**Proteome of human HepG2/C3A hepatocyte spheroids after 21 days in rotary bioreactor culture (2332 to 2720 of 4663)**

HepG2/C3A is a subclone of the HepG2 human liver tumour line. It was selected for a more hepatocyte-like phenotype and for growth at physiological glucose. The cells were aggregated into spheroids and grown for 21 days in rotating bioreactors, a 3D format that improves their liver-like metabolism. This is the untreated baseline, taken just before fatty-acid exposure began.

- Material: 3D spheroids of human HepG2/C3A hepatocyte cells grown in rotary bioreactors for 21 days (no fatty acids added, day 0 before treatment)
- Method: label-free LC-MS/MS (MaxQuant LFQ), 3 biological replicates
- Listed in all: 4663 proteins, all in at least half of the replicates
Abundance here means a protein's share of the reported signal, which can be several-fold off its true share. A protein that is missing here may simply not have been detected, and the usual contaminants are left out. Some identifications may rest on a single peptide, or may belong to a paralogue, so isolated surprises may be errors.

2332. Glycogen debranching enzyme (AGL) [34 ppm]
2333. Carboxypeptidase E (CPE) [34 ppm]
2334. Plexin-B2 (PLXNB2) [34 ppm]
2335. Guanine nucleotide-binding protein G(i) subunit alpha-3 (GNAI3) [34 ppm]
2336. Ragulator complex protein LAMTOR1 (LAMTOR1) [34 ppm]
2337. Alpha-aminoadipic semialdehyde synthase, mitochondrial (AASS) [34 ppm]
2338. Integrin alpha-V (ITGAV) [34 ppm]
2339. Alpha-endosulfine (ENSA) [34 ppm]
2340. Probable ATP-dependent RNA helicase DHX37 (DHX37) [34 ppm]
2341. Anillin (ANLN) [34 ppm]
2342. Cytochrome c oxidase subunit 7A2-like, mitochondrial (COX7A2L) [34 ppm]
2343. DNA polymerase delta catalytic subunit (POLD1) [34 ppm]
2344. Cytochrome c oxidase subunit 3 (MT-CO3) [33 ppm]
2345. ER membrane protein complex subunit 2 (EMC2) [33 ppm]
2346. Cysteine-rich protein 1 (CRIP1) [33 ppm]
2347. Small ribosomal subunit protein bS1m (MRPS28) [33 ppm]
2348. DNA-directed RNA polymerase III subunit RPC1 (POLR3A) [33 ppm]
2349. Cytochrome c oxidase subunit 1 (MT-CO1) [33 ppm]
2350. General transcription factor IIF subunit 2 (GTF2F2) [33 ppm]
2351. Carboxymethylenebutenolidase homolog (CMBL) [33 ppm]
2352. Ceruloplasmin (CP) [33 ppm]
2353. Peroxisomal biogenesis factor 19 (PEX19) [33 ppm]
2354. Coronin-7 (CORO7) [33 ppm]
2355. Galectin-2 (LGALS2) [33 ppm]
2356. Small ribosomal subunit protein mS31 (MRPS31) [33 ppm]
2357. Nondiscriminating glutamyl-tRNA synthetase EARS2, mitochondrial (EARS2) [33 ppm]
2358. General transcription factor 3C polypeptide 2 (GTF3C2) [33 ppm]
2359. Thioredoxin domain-containing protein 9 (TXNDC9) [33 ppm]
2360. Exosome complex component RRP46 (EXOSC5) [33 ppm]
2361. Ubiquitin carboxyl-terminal hydrolase 15 (USP15) [33 ppm]
2362. Notchless protein homolog 1 (NLE1) [33 ppm]
2363. Zinc finger CCCH-type antiviral protein 1-like (ZC3HAV1L) [33 ppm]
2364. Aspartate--tRNA ligase, mitochondrial (DARS2) [33 ppm]
2365. Heat shock 70 kDa protein 12A (HSPA12A) [33 ppm]
2366. Regulation of nuclear pre-mRNA domain-containing protein 1A (RPRD1A) [33 ppm]
2367. Zinc transporter SLC39A7 (SLC39A7) [33 ppm]
2368. Zinc finger protein ubi-d4 (DPF2) [32 ppm]
2369. CTP synthase 2 (CTPS2) [32 ppm]
2370. Cell adhesion molecule CEACAM1 (CEACAM1) [32 ppm]
2371. Nucleoporin Nup37 (NUP37) [32 ppm]
2372. WD repeat and HMG-box DNA-binding protein 1 (WDHD1) [32 ppm]
2373. Large ribosomal subunit protein mL41 (MRPL41) [32 ppm]
2374. GMP reductase 2 (GMPR2) [32 ppm]
2375. Kinesin-like protein KIF1B (KIF1B) [32 ppm]
2376. Serine/threonine-protein phosphatase 4 regulatory subunit 3B (PPP4R3B) [32 ppm]
2377. Dedicator of cytokinesis protein 7 (DOCK7) [32 ppm]
2378. UBX domain-containing protein 7 (UBXN7) [32 ppm]
2379. Kinesin-like protein KIF2C (KIF2C) [32 ppm]
2380. Nucleolar pre-ribosomal-associated protein 1 (URB1) [32 ppm]
2381. Protein THEM6 (THEM6) [32 ppm]
2382. E3 ubiquitin-protein ligase TRIM47 (TRIM47) [32 ppm]
2383. WD repeat-containing protein 46 (WDR46) [32 ppm]
2384. Serine protease HTRA2, mitochondrial (HTRA2) [32 ppm]
2385. Protein 4.1 (EPB41) [32 ppm]
2386. Calcium-binding protein 39 (CAB39) [32 ppm]
2387. Rab9 effector protein with kelch motifs (RABEPK) [32 ppm]
2388. U3 small nucleolar RNA-associated protein 6 homolog (UTP6) [32 ppm]
2389. Mitochondrial potassium channel ATP-binding subunit (ABCB8) [32 ppm]
2390. Negative elongation factor E (NELFE) [32 ppm]
2391. RNA-binding protein 28 (RBM28) [32 ppm]
2392. Protein phosphatase 1B (PPM1B) [32 ppm]
2393. Nucleolar protein 10 (NOL10) [32 ppm]
2394. Synaptobrevin homolog YKT6 (YKT6) [32 ppm]
2395. Casein kinase I isoform alpha (CSNK1A1) [32 ppm]
2396. Claudin-1 (CLDN1) [32 ppm]
2397. Armadillo repeat-containing protein 6 (ARMC6) [32 ppm]
2398. DnaJ homolog subfamily C member 13 (DNAJC13) [32 ppm]
2399. RNA polymerase-associated protein CTR9 homolog (CTR9) [32 ppm]
2400. Ribosomal biogenesis protein LAS1L (LAS1L) [32 ppm]
2401. Queuine tRNA-ribosyltransferase catalytic subunit 1 (QTRT1) [32 ppm]
2402. General transcription factor IIF subunit 1 (GTF2F1) [32 ppm]
2403. Large ribosomal subunit protein uL15m (MRPL15) [32 ppm]
2404. Protein IWS1 homolog (IWS1) [32 ppm]
2405. NAD-dependent protein deacylase sirtuin-5, mitochondrial (SIRT5) [32 ppm]
2406. Mitochondrial import inner membrane translocase subunit Tim23 (TIMM23) [32 ppm]
2407. Nucleoporin NUP188 (NUP188) [32 ppm]
2408. Importin-11 (IPO11) [32 ppm]
2409. Ubiquitin-like-conjugating enzyme ATG3 (ATG3) [31 ppm]
2410. Ras-related protein Rab-32 (RAB32) [31 ppm]
2411. Sulfide:quinone oxidoreductase, mitochondrial (SQOR) [31 ppm]
2412. Xaa-Pro aminopeptidase 3 (XPNPEP3) [31 ppm]
2413. Vesicle-associated membrane protein 8 (VAMP8) [31 ppm]
2414. Ras suppressor protein 1 (RSU1) [31 ppm]
2415. Alpha-parvin (PARVA) [31 ppm]
2416. Nuclear factor NF-kappa-B p105 subunit (NFKB1) [31 ppm]
2417. Conserved oligomeric Golgi complex subunit 4 (COG4) [31 ppm]
2418. SR-related and CTD-associated factor 4 (SCAF4) [31 ppm]
2419. Craniofacial development protein 1 (CFDP1) [31 ppm]
2420. Vacuolar protein-sorting-associated protein 25 (VPS25) [31 ppm]
2421. Epidermal growth factor receptor kinase substrate 8 (EPS8) [31 ppm]
2422. WD repeat-containing protein 74 (WDR74) [31 ppm]
2423. Zinc finger protein 787 (ZNF787) [31 ppm]
2424. Coactosin-like protein (COTL1) [31 ppm]
2425. La-related protein 4B (LARP4B) [31 ppm]
2426. Biorientation of chromosomes in cell division protein 1-like 1 (BOD1L1) [31 ppm]
2427. Ribose-5-phosphate isomerase (RPIA) [31 ppm]
2428. Reactive oxygen species modulator 1 (ROMO1) [31 ppm]
2429. F-box only protein 30 (FBXO30) [31 ppm]
2430. Lysozyme C (LYZ) [31 ppm]
2431. Complexin-2 (CPLX2) [31 ppm]
2432. 60S ribosomal export protein NMD3 (NMD3) [31 ppm]
2433. Telomeric repeat-binding factor 2-interacting protein 1 (TERF2IP) [31 ppm]
2434. Small ribosomal subunit protein mS26 (MRPS26) [31 ppm]
2435. ADP-ribosylhydrolase ARH3 (ADPRS) [31 ppm]
2436. Serpin B9 (SERPINB9) [31 ppm]
2437. Beta-1,4-glucuronyltransferase 1 (B4GAT1) [31 ppm]
2438. Spermatogenesis-associated serine-rich protein 2 (SPATS2) [31 ppm]
2439. Dolichyl-diphosphooligosaccharide--protein glycosyltransferase subunit MAGT1 (MAGT1) [31 ppm]
2440. COP9 signalosome complex subunit 7b (COPS7B) [31 ppm]
2441. NADH dehydrogenase [ubiquinone] 1 beta subcomplex subunit 7 (NDUFB7) [31 ppm]
2442. Tyrosine-protein phosphatase non-receptor type 23 (PTPN23) [31 ppm]
2443. ATPase family AAA domain-containing protein 3B (ATAD3B) [31 ppm]
2444. Immunity-related GTPase family Q protein (IRGQ) [30 ppm]
2445. Dual specificity protein phosphatase 9 (DUSP9) [30 ppm]
2446. 4'-phosphopantetheine phosphatase (PANK4) [30 ppm]
2447. Protein phosphatase 3 catalytic subunit alpha (PPP3CA) [30 ppm]
2448. von Willebrand factor A domain-containing protein 8 (VWA8) [30 ppm]
2449. Transcription intermediary factor 1-alpha (TRIM24) [30 ppm]
2450. Transcription factor p65 (RELA) [30 ppm]
2451. Rab GTPase-activating protein 1 (RABGAP1) [30 ppm]
2452. Phosphatase and actin regulator 4 (PHACTR4) [30 ppm]
2453. Serine/threonine-protein kinase PRP4 homolog (PRP4K) [30 ppm]
2454. Unconventional myosin-Id (MYO1D) [30 ppm]
2455. Mitochondrial ornithine transporter 1 (SLC25A15) [30 ppm]
2456. Thymocyte nuclear protein 1 (THYN1) [30 ppm]
2457. 5'-nucleotidase domain-containing protein 2 (NT5DC2) [30 ppm]
2458. DNA-directed RNA polymerases I and III subunit RPAC2 (POLR1D) [30 ppm]
2459. Neuroguidin (NGDN) [30 ppm]
2460. ADP-ribosylation factor-like protein 6-interacting protein 4 (ARL6IP4) [30 ppm]
2461. Phosphatidylinositol transfer protein alpha isoform (PITPNA) [30 ppm]
2462. RNA-binding protein FXR2 (FXR2) [30 ppm]
2463. V-type proton ATPase subunit F (ATP6V1F) [30 ppm]
2464. Frataxin, mitochondrial (FXN) [30 ppm]
2465. EARP and GARP complex-interacting protein 1 (EIPR1) [30 ppm]
2466. ATP-dependent RNA helicase DDX50 (DDX50) [30 ppm]
2467. Protein transport protein Sec24B (SEC24B) [30 ppm]
2468. Toll-interacting protein (TOLLIP) [30 ppm]
2469. Succinate dehydrogenase cytochrome b560 subunit, mitochondrial (SDHC) [30 ppm]
2470. NADH dehydrogenase [ubiquinone] iron-sulfur protein 5 (NDUFS5) [30 ppm]
2471. mRNA cap guanine-N(7) methyltransferase (RNMT) [30 ppm]
2472. Nicotinamide/nicotinic acid mononucleotide adenylyltransferase 1 (NMNAT1) [30 ppm]
2473. G-patch domain and KOW motifs-containing protein (GPKOW) [30 ppm]
2474. Protein scribble homolog (SCRIB) [29 ppm]
2475. Ribosomal oxygenase 2 (RIOX2) [29 ppm]
2476. Cystatin-C (CST3) [29 ppm]
2477. Importin subunit alpha-5 (KPNA1) [29 ppm]
2478. Calcium uniporter protein, mitochondrial (MCU) [29 ppm]
2479. Protein phosphatase 1H (PPM1H) [29 ppm]
2480. Methylmalonyl-CoA epimerase, mitochondrial (MCEE) [29 ppm]
2481. Regulatory-associated protein of mTOR (RPTOR) [29 ppm]
2482. Na(+)/H(+) exchange regulatory cofactor NHE-RF3 (PDZK1) [29 ppm]
2483. PHD finger protein 3 (PHF3) [29 ppm]
2484. Mitochondrial inner membrane protein OXA1L (OXA1L) [29 ppm]
2485. 5'-AMP-activated protein kinase catalytic subunit alpha-1 (PRKAA1) [29 ppm]
2486. Hexokinase HKDC1 (HKDC1) [29 ppm]
2487. Large ribosomal subunit protein bL9m (MRPL9) [29 ppm]
2488. Calcium/calmodulin-dependent protein kinase type 1 (CAMK1) [29 ppm]
2489. Histone-lysine N-methyltransferase NSD2 (NSD2) [29 ppm]
2490. Actin-binding LIM protein 1 (ABLIM1) [29 ppm]
2491. Vitamin K-dependent gamma-carboxylase (GGCX) [29 ppm]
2492. Dual specificity protein phosphatase 3 (DUSP3) [29 ppm]
2493. Inositol monophosphatase 1 (IMPA1) [29 ppm]
2494. Tubulin beta-6 chain (TUBB6) [29 ppm]
2495. Sortilin-related receptor (SORL1) [29 ppm]
2496. DIS3-like exonuclease 2 (DIS3L2) [29 ppm]
2497. pre-mRNA 3' end processing protein WDR33 (WDR33) [29 ppm]
2498. Serine palmitoyltransferase 3 (SPTLC3) [29 ppm]
2499. RNA-binding protein 26 (RBM26) [29 ppm]
2500. Pre-mRNA-splicing factor RBM22 (RBM22) [29 ppm]
2501. Mitochondrial adenyl nucleotide antiporter SLC25A24 (SLC25A24) [29 ppm]
2502. Programmed cell death protein 10 (PDCD10) [29 ppm]
2503. Large ribosomal subunit protein uL23m (MRPL23) [29 ppm]
2504. Thioredoxin-related transmembrane protein 2 (TMX2) [29 ppm]
2505. DDB1- and CUL4-associated factor 13 (DCAF13) [29 ppm]
2506. Protein O-glucosyltransferase 3 (POGLUT3) [29 ppm]
2507. Large ribosomal subunit protein bL28m (MRPL28) [29 ppm]
2508. AP-3 complex subunit sigma-1 (AP3S1) [29 ppm]
2509. Charged multivesicular body protein 5 (CHMP5) [29 ppm]
2510. Transmembrane emp24 domain-containing protein 1 (TMED1) [29 ppm]
2511. Mitochondrial intermediate peptidase (MIPEP) [29 ppm]
2512. Putative RNA-binding protein Luc7-like 1 (LUC7L) [29 ppm]
2513. Serine beta-lactamase-like protein LACTB, mitochondrial (LACTB) [29 ppm]
2514. DNA repair protein XRCC1 (XRCC1) [29 ppm]
2515. E3 ubiquitin-protein ligase TRIP12 (TRIP12) [29 ppm]
2516. Peptidyl-prolyl cis-trans isomerase H (PPIH) [29 ppm]
2517. CCR4-NOT transcription complex subunit 9 (CNOT9) [29 ppm]
2518. Golgi phosphoprotein 3 (GOLPH3) [29 ppm]
2519. Nuclear ubiquitous casein and cyclin-dependent kinase substrate 1 (NUCKS1) [29 ppm]
2520. ER membrane protein complex subunit 3 (EMC3) [29 ppm]
2521. Malonyl-CoA-acyl carrier protein transacylase, mitochondrial (MCAT) [28 ppm]
2522. Acyl-coenzyme A thioesterase 13 (ACOT13) [28 ppm]
2523. NADH dehydrogenase [ubiquinone] 1 alpha subcomplex subunit 7 (NDUFA7) [28 ppm]
2524. Exocyst complex component 6B (EXOC6B) [28 ppm]
2525. Striatin-3 (STRN3) [28 ppm]
2526. Ubiquinone biosynthesis protein COQ9, mitochondrial (COQ9) [28 ppm]
2527. Interferon regulatory factor 2-binding protein 1 (IRF2BP1) [28 ppm]
2528. Large ribosomal subunit protein bL21m (MRPL21) [28 ppm]
2529. ATP-binding cassette sub-family F member 3 (ABCF3) [28 ppm]
2530. Replication factor C subunit 1 (RFC1) [28 ppm]
2531. BRI3-binding protein (BRI3BP) [28 ppm]
2532. Cytoplasmic 60S subunit biogenesis factor ZNF622 (ZNF622) [28 ppm]
2533. Atypical kinase COQ8A, mitochondrial (COQ8A) [28 ppm]
2534. Huntingtin (HTT) [28 ppm]
2535. 3-phosphoinositide-dependent protein kinase 1 (PDPK1) [28 ppm]
2536. ATP-binding cassette sub-family B member 6 (ABCB6) [28 ppm]
2537. Lysosome membrane protein 2 (SCARB2) [28 ppm]
2538. FMR1-interacting protein NUFIP2 (NUFIP2) [28 ppm]
2539. Glypican-6 (GPC6) [28 ppm]
2540. TP53-binding protein 1 (TP53BP1) [28 ppm]
2541. Mapk-regulated corepressor-interacting protein 1 (MCRIP1) [28 ppm]
2542. Midkine (MDK) [28 ppm]
2543. PCI domain-containing protein 2 (PCID2) [28 ppm]
2544. Transcriptional repressor p66-alpha (GATAD2A) [28 ppm]
2545. Inverted formin-2 (INF2) [28 ppm]
2546. Zinc finger CCCH domain-containing protein 4 (ZC3H4) [28 ppm]
2547. DNA-directed RNA polymerase II subunit RPB3 (POLR2C) [28 ppm]
2548. Anoctamin-6 (ANO6) [28 ppm]
2549. Protein canopy homolog 3 (CNPY3) [28 ppm]
2550. Glucose-induced degradation protein 8 homolog (GID8) [28 ppm]
2551. SR-related and CTD-associated factor 8 (SCAF8) [28 ppm]
2552. Occludin (OCLN) [28 ppm]
2553. Ribosome biogenesis regulatory protein homolog (RRS1) [28 ppm]
2554. SWI/SNF-related matrix-associated actin-dependent regulator of chromatin subfamily B member 1 (SMARCB1) [28 ppm]
2555. DnaJ homolog subfamily C member 5 (DNAJC5) [28 ppm]
2556. Dickkopf-related protein 1 (DKK1) [28 ppm]
2557. Clathrin light chain B (CLTB) [28 ppm]
2558. KIF-binding protein (KIFBP) [28 ppm]
2559. RRP15-like protein (RRP15) [28 ppm]
2560. Guanine nucleotide-binding protein-like 3-like protein (GNL3L) [27 ppm]
2561. tRNA-dihydrouridine(47) synthase [NAD(P)(+)]-like (DUS3L) [27 ppm]
2562. UDP-glucuronosyltransferase 2B7 (UGT2B7) [27 ppm]
2563. Sperm-associated antigen 7 (SPAG7) [27 ppm]
2564. Nitric oxide synthase-interacting protein (NOSIP) [27 ppm]
2565. Serine/threonine-protein phosphatase 6 regulatory ankyrin repeat subunit A (ANKRD28) [27 ppm]
2566. ER membrane protein complex subunit 8 (EMC8) [27 ppm]
2567. HEAT repeat-containing protein 5B (HEATR5B) [27 ppm]
2568. Large ribosomal subunit protein mL65 (MRPS30) [27 ppm]
2569. MICOS complex subunit MIC25 (CHCHD6) [27 ppm]
2570. Protein ZNRD2 (ZNRD2) [27 ppm]
2571. Dolichol-phosphate mannosyltransferase subunit 3 (DPM3) [27 ppm]
2572. Golgi to ER traffic protein 4 homolog (GET4) [27 ppm]
2573. Actin-histidine N-methyltransferase (SETD3) [27 ppm]
2574. Thyroid receptor-interacting protein 11 (TRIP11) [27 ppm]
2575. DNA (cytosine-5)-methyltransferase 3A (DNMT3A) [27 ppm]
2576. Phosphopantothenate--cysteine ligase (PPCS) [27 ppm]
2577. Eukaryotic translation initiation factor 4 gamma 3 (EIF4G3) [27 ppm]
2578. GA-binding protein alpha chain (GABPA) [27 ppm]
2579. RNA polymerase-associated protein LEO1 (LEO1) [27 ppm]
2580. Splicing regulatory glutamine/lysine-rich protein 1 (SREK1) [27 ppm]
2581. Chromatin target of PRMT1 protein (CHTOP) [27 ppm]
2582. Enhancer of mRNA-decapping protein 3 (EDC3) [27 ppm]
2583. Proteolipid protein 2 (PLP2) [27 ppm]
2584. Myelin protein zero-like protein 1 (MPZL1) [27 ppm]
2585. GTP-binding protein 1 (GTPBP1) [27 ppm]
2586. Coiled-coil domain-containing protein 134 (CCDC134) [27 ppm]
2587. Pre-B-cell leukemia transcription factor-interacting protein 1 (PBXIP1) [27 ppm]
2588. Mitochondrial carrier homolog 1 (MTCH1) [27 ppm]
2589. Isocitrate dehydrogenase [NAD] subunit gamma, mitochondrial (IDH3G) [27 ppm]
2590. NADH dehydrogenase [ubiquinone] iron-sulfur protein 7, mitochondrial (NDUFS7) [26 ppm]
2591. Uracil-DNA glycosylase (UNG) [26 ppm]
2592. Rabankyrin-5 (ANKFY1) [26 ppm]
2593. BPTF-associated chromatin complex component 1 (BACC1) [26 ppm]
2594. Hepatocyte nuclear factor 1-alpha (HNF1A) [26 ppm]
2595. Ketohexokinase (KHK) [26 ppm]
2596. Activating signal cointegrator 1 complex subunit 3 (ASCC3) [26 ppm]
2597. Mitotic spindle assembly checkpoint protein MAD1 (MAD1L1) [26 ppm]
2598. Chronophin (PDXP) [26 ppm]
2599. DNA-directed RNA polymerase I subunit RPA34 (POLR1G) [26 ppm]
2600. Target of EGR1 protein 1 (TOE1) [26 ppm]
2601. Acyl-CoA 6-desaturase (FADS2) [26 ppm]
2602. ATP-dependent RNA helicase DDX54 (DDX54) [26 ppm]
2603. F-box-like/WD repeat-containing protein TBL1XR1 (TBL1XR1) [26 ppm]
2604. tRNA (adenine(58)-N(1))-methyltransferase catalytic subunit TRMT61A (TRMT61A) [26 ppm]
2605. Transcription and mRNA export factor ENY2 (ENY2) [26 ppm]
2606. Negative elongation factor C/D (NELFCD) [26 ppm]
2607. YTH domain-containing family protein 2 (YTHDF2) [26 ppm]
2608. Sphingosine-1-phosphate lyase 1 (SGPL1) [26 ppm]
2609. Cleavage stimulation factor subunit 3 (CSTF3) [26 ppm]
2610. NADH dehydrogenase [ubiquinone] 1 alpha subcomplex assembly factor 3 (NDUFAF3) [26 ppm]
2611. 2-oxoisovalerate dehydrogenase subunit alpha, mitochondrial (BCKDHA) [26 ppm]
2612. Aladin (AAAS) [26 ppm]
2613. RNA-binding protein 42 (RBM42) [26 ppm]
2614. Sorting nexin-6 (SNX6) [26 ppm]
2615. THO complex subunit 6 (THOC6) [26 ppm]
2616. Protein lin-7 homolog C (LIN7C) [26 ppm]
2617. Translocating chain-associated membrane protein 1 (TRAM1) [26 ppm]
2618. Ubiquitin-conjugating enzyme E2 G2 (UBE2G2) [26 ppm]
2619. Branched-chain alpha-ketoacid dehydrogenase kinase (BCKDK) [26 ppm]
2620. Transcriptional repressor protein YY1 (YY1) [26 ppm]
2621. Bromodomain-containing protein 4 (BRD4) [26 ppm]
2622. Peptidyl-prolyl cis-trans isomerase FKBP8 (FKBP8) [26 ppm]
2623. A-kinase anchor protein 8-like (AKAP8L) [26 ppm]
2624. PSME3-interacting protein (PSME3IP1) [25 ppm]
2625. VIP36-like protein (LMAN2L) [25 ppm]
2626. Calmodulin-regulated spectrin-associated protein 3 (CAMSAP3) [25 ppm]
2627. Serine/threonine-protein phosphatase 6 regulatory subunit 1 (PPP6R1) [25 ppm]
2628. Dynein light chain Tctex-type 1 (DYNLT1) [25 ppm]
2629. Clathrin heavy chain 2 (CLTCL1) [25 ppm]
2630. CWF19-like protein 1 (CWF19L1) [25 ppm]
2631. DDB1- and CUL4-associated factor 7 (DCAF7) [25 ppm]
2632. Ribonuclease P protein subunit p30 (RPP30) [25 ppm]
2633. Mitochondrial chaperone BCS1 (BCS1L) [25 ppm]
2634. FAST kinase domain-containing protein 2, mitochondrial (FASTKD2) [25 ppm]
2635. Polyglutamine-binding protein 1 (PQBP1) [25 ppm]
2636. Selenocysteine-specific elongation factor (EEFSEC) [25 ppm]
2637. Matrix-remodeling-associated protein 7 (MXRA7) [25 ppm]
2638. Phosphatidylinositol 5-phosphate 4-kinase type-2 gamma (PIP4K2C) [25 ppm]
2639. Reticulophagy regulator 3 (RETREG3) [25 ppm]
2640. Mitochondrial import inner membrane translocase subunit Tim8 B (TIMM8B) [25 ppm]
2641. Cadherin-2 (CDH2) [25 ppm]
2642. Tyrosine-protein kinase Yes (YES1) [25 ppm]
2643. 1-phosphatidylinositol 4,5-bisphosphate phosphodiesterase beta-1 (PLCB1) [25 ppm]
2644. Leucyl-cystinyl aminopeptidase (LNPEP) [25 ppm]
2645. Protein archease (ZBTB8OS) [25 ppm]
2646. Deoxyhypusine hydroxylase (DOHH) [25 ppm]
2647. Phosphatidylinositol 4-kinase type 2-alpha (PI4K2A) [25 ppm]
2648. G2/mitotic-specific cyclin-B1 (CCNB1) [25 ppm]
2649. E3 ubiquitin-protein ligase RNF126 (RNF126) [25 ppm]
2650. Target of Myb1 membrane trafficking protein (TOM1) [25 ppm]
2651. ATPase family AAA domain-containing protein 2 (ATAD2) [25 ppm]
2652. Thymidine phosphorylase (TYMP) [25 ppm]
2653. Cullin-4B (CUL4B) [25 ppm]
2654. Ribosomal oxygenase 1 (RIOX1) [25 ppm]
2655. Unconventional myosin-VI (MYO6) [25 ppm]
2656. Syntaxin-4 (STX4) [25 ppm]
2657. Lysosomal acid lipase/cholesteryl ester hydrolase (LIPA) [25 ppm]
2658. Protein MON2 homolog (MON2) [25 ppm]
2659. TIP41-like protein (TIPRL) [25 ppm]
2660. Leucine-rich repeat-containing protein 40 (LRRC40) [25 ppm]
2661. Remodeling and spacing factor 1 (RSF1) [25 ppm]
2662. Collagen alpha-1(XVIII) chain (COL18A1) [25 ppm]
2663. Protein SCAF11 (SCAF11) [25 ppm]
2664. E3 ubiquitin-protein ligase MARCHF5 (MARCHF5) [25 ppm]
2665. Putative divalent cation/proton antiporter TMEM165 (TMEM165) [25 ppm]
2666. Alpha-globin transcription factor CP2 (TFCP2) [25 ppm]
2667. Prospero homeobox protein 1 (PROX1) [25 ppm]
2668. G patch domain-containing protein 8 (GPATCH8) [25 ppm]
2669. Calcineurin B homologous protein 1 (CHP1) [25 ppm]
2670. D-aminoacyl-tRNA deacylase 1 (DTD1) [25 ppm]
2671. ELMO domain-containing protein 2 (ELMOD2) [25 ppm]
2672. La-related protein 7 (LARP7) [24 ppm]
2673. E3 ubiquitin-protein ligase RBX1 (RBX1) [24 ppm]
2674. Syntaxin-12 (STX12) [24 ppm]
2675. Iron-sulfur cluster assembly factor IBA57, mitochondrial (IBA57) [24 ppm]
2676. Kinetochore-associated protein 1 (KNTC1) [24 ppm]
2677. Intraflagellar transport protein 25 homolog (IFT25) [24 ppm]
2678. Small ribosomal subunit protein uS10m (MRPS10) [24 ppm]
2679. Electron transfer flavoprotein-ubiquinone oxidoreductase, mitochondrial (ETFDH) [24 ppm]
2680. BRISC complex subunit Abraxas 2 (ABRAXAS2) [24 ppm]
2681. CD59 glycoprotein (CD59) [24 ppm]
2682. Large ribosomal subunit protein uL22m (MRPL22) [24 ppm]
2683. Ras-related protein R-Ras2 (RRAS2) [24 ppm]
2684. E3 ubiquitin-protein ligase synoviolin (SYVN1) [24 ppm]
2685. Ribosomal protein uL30-like (RPL7L1) [24 ppm]
2686. Protein MAK16 homolog (MAK16) [24 ppm]
2687. UDP-glucuronic acid decarboxylase 1 (UXS1) [24 ppm]
2688. Peptidylprolyl isomerase domain and WD repeat-containing protein 1 (PPWD1) [24 ppm]
2689. Syntaxin-5 (STX5) [24 ppm]
2690. REST corepressor 1 (RCOR1) [24 ppm]
2691. Polynucleotide 5'-hydroxyl-kinase NOL9 (NOL9) [24 ppm]
2692. Zinc finger protein-like 1 (ZFPL1) [24 ppm]
2693. Hyaluronan mediated motility receptor (HMMR) [24 ppm]
2694. RCC1-like G exchanging factor-like protein (RCC1L) [24 ppm]
2695. Striatin (STRN) [24 ppm]
2696. 3-keto-steroid reductase/17-beta-hydroxysteroid dehydrogenase 7 (HSD17B7) [24 ppm]
2697. HEAT repeat-containing protein 3 (HEATR3) [24 ppm]
2698. Coiled-coil domain-containing protein 22 (CCDC22) [24 ppm]
2699. Constitutive coactivator of PPAR-gamma-like protein 1 (FAM120A) [24 ppm]
2700. Lys-63-specific deubiquitinase BRCC36 (BRCC3) [24 ppm]
2701. General transcription factor IIE subunit 1 (GTF2E1) [24 ppm]
2702. BAG family molecular chaperone regulator 3 (BAG3) [24 ppm]
2703. V-type proton ATPase subunit D (ATP6V1D) [24 ppm]
2704. Anterior gradient protein 2 homolog (AGR2) [24 ppm]
2705. Activator of basal transcription 1 (ABT1) [24 ppm]
2706. Cyclin-dependent kinases regulatory subunit 1 (CKS1B) [24 ppm]
2707. Mitogen-activated protein kinase 14 (MAPK14) [24 ppm]
2708. Large ribosomal subunit protein uL16m (MRPL16) [24 ppm]
2709. Proteasome assembly chaperone 2 (PSMG2) [24 ppm]
2710. Core-binding factor subunit beta (CBFB) [24 ppm]
2711. Small ribosomal subunit protein uS2m (MRPS2) [24 ppm]
2712. Metal transporter CNNM3 (CNNM3) [24 ppm]
2713. Arf-GAP with Rho-GAP domain, ANK repeat and PH domain-containing protein 1 (ARAP1) [24 ppm]
2714. Endoribonuclease LACTB2 (LACTB2) [24 ppm]
2715. Conserved oligomeric Golgi complex subunit 1 (COG1) [24 ppm]
2716. Testican-2 (SPOCK2) [23 ppm]
2717. Something about silencing protein 10 (UTP3) [23 ppm]
2718. Nucleoporin p58/p45 (NUP58) [23 ppm]
2719. Protein virilizer homolog (VIRMA) [23 ppm]
2720. Acyl-CoA (8-3)-desaturase (FADS1) [23 ppm]